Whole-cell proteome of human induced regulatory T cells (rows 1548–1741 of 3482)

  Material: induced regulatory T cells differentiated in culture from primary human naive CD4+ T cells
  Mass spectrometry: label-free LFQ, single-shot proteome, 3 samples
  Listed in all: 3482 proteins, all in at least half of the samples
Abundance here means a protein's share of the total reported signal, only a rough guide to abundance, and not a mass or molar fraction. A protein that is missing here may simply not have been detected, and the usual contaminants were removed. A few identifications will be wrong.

SEPTIN11 (Septin-11): 61 ppm; OSGEP (tRNA N6-adenosine threonylcarbamoyltransferase): 61 ppm; ARHGAP30 (Rho GTPase-activating protein 30): 61 ppm; CYB5R1 (NADH-cytochrome b5 reductase 1): 61 ppm; IDH3B (Isocitrate dehydrogenase [NAD] subunit beta, mitochondrial): 61 ppm; CD4 (T-cell surface glycoprotein CD4): 61 ppm; TBC1D15 (TBC1 domain family member 15): 61 ppm; NIT1 (Deaminated glutathione amidase): 61 ppm; UFM1 (Ubiquitin-fold modifier 1): 60 ppm; SERPING1 (Plasma protease C1 inhibitor): 60 ppm; STAT6 (Signal transducer and activator of transcription 6): 60 ppm; SMARCE1 (SWI/SNF-related matrix-associated actin-dependent regulator of chromatin subfamily E member 1): 60 ppm; SRPRB (Signal recognition particle receptor subunit beta): 60 ppm; RBM22 (Pre-mRNA-splicing factor RBM22): 60 ppm; MOB1A/MOB1B (MOB kinase activator 1A): 60 ppm; MSH2 (DNA mismatch repair protein Msh2): 60 ppm; NECAP2 (Adaptin ear-binding coat-associated protein 2): 60 ppm; PMPCA (Mitochondrial-processing peptidase subunit alpha): 59 ppm; UCHL3 (Ubiquitin carboxyl-terminal hydrolase isozyme L3): 59 ppm; SEC22B (Vesicle-trafficking protein SEC22b): 59 ppm; PCYT1A/PCYT1B (Choline-phosphate cytidylyltransferase A): 59 ppm; PSMF1 (Proteasome inhibitor PI31 subunit): 59 ppm; PRMT5 (Protein arginine N-methyltransferase 5): 59 ppm; FXN (Frataxin, mitochondrial): 59 ppm; QDPR (Dihydropteridine reductase): 59 ppm; TSFM (Elongation factor Ts, mitochondrial): 58 ppm.
PRPF40A (Pre-mRNA-processing factor 40 homolog A): 58 ppm; CHKB (Choline/ethanolamine kinase): 58 ppm; TNPO3 (Transportin-3): 58 ppm; NUP160 (Nuclear pore complex protein Nup160): 58 ppm; TOM1 (Target of Myb1 membrane trafficking protein): 58 ppm; ACOT9 (Acyl-coenzyme A thioesterase 9, mitochondrial): 58 ppm; MAPK14 (Mitogen-activated protein kinase 14): 58 ppm; STAG2 (Cohesin subunit SA-2): 58 ppm; MMS19 (MMS19 nucleotide excision repair protein homolog): 58 ppm; RRM1 (Ribonucleoside-diphosphate reductase large subunit): 58 ppm; LAMTOR5 (Ragulator complex protein LAMTOR5): 58 ppm; PCYOX1 (Prenylcysteine oxidase 1): 58 ppm; GUK1 (Guanylate kinase): 58 ppm; ADGRE5 (Adhesion G protein-coupled receptor E5): 58 ppm; IFI35 (Interferon-induced 35 kDa protein): 57 ppm; GOLGA3 (Golgin subfamily A member 3): 57 ppm; BCCIP (BRCA2 and CDKN1A-interacting protein): 57 ppm; PYM1 (Partner of Y14 and mago): 57 ppm; CARD11 (Caspase recruitment domain-containing protein 11): 57 ppm; SLIRP (SRA stem-loop-interacting RNA-binding protein, mitochondrial): 57 ppm; CTSC (Dipeptidyl peptidase 1): 57 ppm; HMGN1 (Non-histone chromosomal protein HMG-14): 57 ppm; HNRNPLL (Heterogeneous nuclear ribonucleoprotein L-like): 57 ppm; WDR44 (WD repeat-containing protein 44): 57 ppm; VPS13C (Intermembrane lipid transfer protein VPS13C): 57 ppm; A1BG (Alpha-1B-glycoprotein): 57 ppm.
AP1G2 (AP-1 complex subunit gamma-like 2): 57 ppm; CMPK2 (UMP-CMP kinase 2, mitochondrial): 57 ppm; COPS7B (COP9 signalosome complex subunit 7b): 57 ppm; DIMT1 (Dimethyladenosine transferase): 56 ppm; TUBG1/TUBG2 (Tubulin gamma-1 chain): 56 ppm; PPIH (Peptidyl-prolyl cis-trans isomerase H): 56 ppm; PPP6R3 (Serine/threonine-protein phosphatase 6 regulatory subunit 3): 56 ppm; ACAD9 (Complex I assembly factor ACAD9, mitochondrial): 56 ppm; SEC16A (Protein transport protein Sec16A): 56 ppm; CISD1 (CDGSH iron-sulfur domain-containing protein 1): 56 ppm; CPSF1 (Cleavage and polyadenylation specificity factor subunit 1): 56 ppm; BAG6 (Large proline-rich protein BAG6): 56 ppm; AIMP2 (Aminoacyl tRNA synthase complex-interacting multifunctional protein 2): 56 ppm; ARF4 (ADP-ribosylation factor 4): 56 ppm; BAG2 (BAG family molecular chaperone regulator 2): 56 ppm; SNX3 (Sorting nexin-3): 56 ppm; PUS1 (Pseudouridylate synthase 1 homolog): 56 ppm; MTHFD1L (Monofunctional C1-tetrahydrofolate synthase, mitochondrial): 56 ppm; RNASET2 (Ribonuclease T2): 55 ppm; SAMSN1 (SAM domain-containing protein SAMSN-1): 55 ppm; ITPA (Inosine triphosphate pyrophosphatase): 55 ppm; LIMA1 (LIM domain and actin-binding protein 1): 55 ppm; EMG1 (Ribosomal RNA small subunit methyltransferase NEP1): 55 ppm; CMAS (N-acylneuraminate cytidylyltransferase): 55 ppm; ATP5PF (ATP synthase peripheral stalk subunit F6, mitochondrial): 55 ppm; DNAJB1 (DnaJ homolog subfamily B member 1): 55 ppm.
ASNS (Asparagine synthetase [glutamine-hydrolyzing]): 55 ppm; HEXB (Beta-hexosaminidase subunit beta): 55 ppm; GIMAP7 (GTPase IMAP family member 7): 55 ppm; RAB2A/RAB2B (Ras-related protein Rab-2A): 55 ppm; MYG1 (MYG1 exonuclease): 55 ppm; RPIA (Ribose-5-phosphate isomerase): 55 ppm; LSM4 (U6 snRNA-associated Sm-like protein LSm4): 55 ppm; TCAF2 (TRPM8 channel-associated factor 2): 55 ppm; PELP1 (Proline-, glutamic acid- and leucine-rich protein 1): 55 ppm; SSC5D (Soluble scavenger receptor cysteine-rich domain-containing protein SSC5D): 55 ppm; AFG3L2 (Mitochondrial inner membrane m-AAA protease component AFG3L2): 54 ppm; CD48 (CD48 antigen): 54 ppm; PPWD1 (Peptidylprolyl isomerase domain and WD repeat-containing protein 1): 54 ppm; FAHD1 (Oxaloacetate tautomerase FAHD1, mitochondrial): 54 ppm; SAMD9 (Sterile alpha motif domain-containing protein 9): 54 ppm; GATAD2B (Transcriptional repressor p66-beta): 54 ppm; MCMBP (Mini-chromosome maintenance complex-binding protein): 54 ppm; ATOX1 (Copper transport protein ATOX1): 54 ppm; ACADSB (Short/branched chain specific acyl-CoA dehydrogenase, mitochondrial): 54 ppm; ACOT13 (Acyl-coenzyme A thioesterase 13): 53 ppm; TPD52 (Tumor protein D52): 53 ppm; TMED7/TICAM2 (Transmembrane emp24 domain-containing protein 7): 53 ppm; PIK3CD (Phosphatidylinositol 4,5-bisphosphate 3-kinase catalytic subunit delta isoform): 53 ppm; NAA50 (N-alpha-acetyltransferase 50): 53 ppm; APOBR (Apolipoprotein B receptor): 53 ppm; HMOX2 (Heme oxygenase 2): 53 ppm.
PTPN11 (Tyrosine-protein phosphatase non-receptor type 11): 53 ppm; POLR2E (DNA-directed RNA polymerases I, II, and III subunit RPABC1): 53 ppm; WDR36 (WD repeat-containing protein 36): 53 ppm; DHRS7 (Dehydrogenase/reductase SDR family member 7): 53 ppm; NHP2 (H/ACA ribonucleoprotein complex subunit 2): 53 ppm; AGL (Glycogen debranching enzyme): 53 ppm; RFC3 (Replication factor C subunit 3): 53 ppm; RTCA (RNA 3'-terminal phosphate cyclase): 53 ppm; UQCRB (Cytochrome b-c1 complex subunit 7): 52 ppm; SCLY (Selenocysteine lyase): 52 ppm; WDR18 (WD repeat-containing protein 18): 52 ppm; ADPGK (ADP-dependent glucokinase): 52 ppm; KRR1 (KRR1 small subunit processome component homolog): 52 ppm; ATP13A1 (Endoplasmic reticulum transmembrane helix translocase): 52 ppm; STRN (Striatin): 52 ppm; HSPB1 (Heat shock protein beta-1): 52 ppm; ABCF2 (ATP-binding cassette sub-family F member 2): 52 ppm; GSN (Gelsolin): 52 ppm; HLA-DRB1 (HLA class II histocompatibility antigen, DRB1 beta chain): 52 ppm; GNL1 (Guanine nucleotide-binding protein-like 1): 52 ppm; KPNA3 (Importin subunit alpha-4): 51 ppm; CTSA (Lysosomal protective protein): 51 ppm; USP39 (Ubiquitin carboxyl-terminal hydrolase 39): 51 ppm; PEA15 (Astrocytic phosphoprotein PEA-15): 51 ppm; NCAPG (Condensin complex subunit 3): 51 ppm; AGO1 (Protein argonaute-1): 51 ppm.
PLAA (Phospholipase A-2-activating protein): 51 ppm; MAGT1 (Dolichyl-diphosphooligosaccharide--protein glycosyltransferase subunit MAGT1): 51 ppm; RRP1B (Ribosomal RNA processing protein 1 homolog B): 51 ppm; YLPM1 (YLP motif-containing protein 1): 51 ppm; TSN (Translin): 51 ppm; RFTN1 (Raftlin): 51 ppm; RDH11 (Retinol dehydrogenase 11): 51 ppm; FN3KRP (Ketosamine-3-kinase): 50 ppm; PDLIM5 (PDZ and LIM domain protein 5): 50 ppm; XPNPEP1 (Xaa-Pro aminopeptidase 1): 50 ppm; PDCL3 (Phosducin-like protein 3): 50 ppm; KPNA2 (Importin subunit alpha-1): 50 ppm; SH3GLB1 (Endophilin-B1): 50 ppm; ABI3 (ABI gene family member 3): 50 ppm; TRAF1 (TNF receptor-associated factor 1): 50 ppm; NCAPH (Condensin complex subunit 2): 50 ppm; HDGFL2 (Hepatoma-derived growth factor-related protein 2): 50 ppm; VPS26A (Vacuolar protein sorting-associated protein 26A): 50 ppm; RABGGTA (Geranylgeranyl transferase type-2 subunit alpha): 50 ppm; PHF5A (PHD finger-like domain-containing protein 5A): 50 ppm; KGD4 (Alpha-ketoglutarate dehydrogenase component 4): 50 ppm; TNIP1 (TNFAIP3-interacting protein 1): 50 ppm; UBR7 (Putative E3 ubiquitin-protein ligase UBR7): 49 ppm; PPP1CC (Serine/threonine-protein phosphatase PP1-gamma catalytic subunit): 49 ppm; GORASP2 (Golgi reassembly-stacking protein 2): 49 ppm; PSD4 (PH and SEC7 domain-containing protein 4): 49 ppm.
IPO9 (Importin-9): 49 ppm; STK26 (Serine/threonine-protein kinase 26): 49 ppm; UFL1 (E3 UFM1-protein ligase 1): 49 ppm; NUP54 (Nucleoporin p54): 49 ppm; SBF1 (Myotubularin-related protein 5): 49 ppm; MYO9B (Unconventional myosin-IXb): 49 ppm; CWF19L1 (CWF19-like protein 1): 49 ppm; NOC2L (Nucleolar complex protein 2 homolog): 49 ppm; MAP4K1 (Mitogen-activated protein kinase kinase kinase kinase 1): 49 ppm; TIPRL (TIP41-like protein): 49 ppm; NDUFB4 (NADH dehydrogenase [ubiquinone] 1 beta subcomplex subunit 4): 48 ppm; SUCLA2 (Succinate--CoA ligase [ADP-forming] subunit beta, mitochondrial): 48 ppm; RELA (Transcription factor p65): 48 ppm; ARL8B (ADP-ribosylation factor-like protein 8B): 48 ppm; PRKCQ (Protein kinase C theta type): 48 ppm; FAH (Fumarylacetoacetase): 48 ppm; DYNLRB1 (Dynein light chain roadblock-type 1): 48 ppm; IRF2BP2 (Interferon regulatory factor 2-binding protein 2): 48 ppm; MOGS (Mannosyl-oligosaccharide glucosidase): 48 ppm; IFIT3 (Interferon-induced protein with tetratricopeptide repeats 3): 48 ppm; DCAF1 (DDB1- and CUL4-associated factor 1): 48 ppm; GNG5 (Guanine nucleotide-binding protein G(I)/G(S)/G(O) subunit gamma-5): 48 ppm; NUDCD2 (NudC domain-containing protein 2): 48 ppm; DYNC2H1 (Cytoplasmic dynein 2 heavy chain 1): 47 ppm; CUL1 (Cullin-1): 47 ppm; SKIC3 (Superkiller complex protein 3): 47 ppm.
S100A9 (Protein S100-A9): 47 ppm; BLVRB (Flavin reductase (NADPH)): 47 ppm; MAGED2 (Melanoma-associated antigen D2): 47 ppm; HSD17B8 ((3R)-3-hydroxyacyl-CoA dehydrogenase): 47 ppm; FLNB (Filamin-B): 47 ppm; ATP6V1E1 (V-type proton ATPase subunit E 1): 47 ppm; HGS (Hepatocyte growth factor-regulated tyrosine kinase substrate): 47 ppm; KDM2A (Lysine-specific demethylase 2A): 47 ppm; IWS1 (Protein IWS1 homolog): 47 ppm; VPS4A (Vacuolar protein sorting-associated protein 4A): 47 ppm; VCPIP1 (Deubiquitinating protein VCPIP1): 47 ppm; LAMP2 (Lysosome-associated membrane glycoprotein 2): 47 ppm.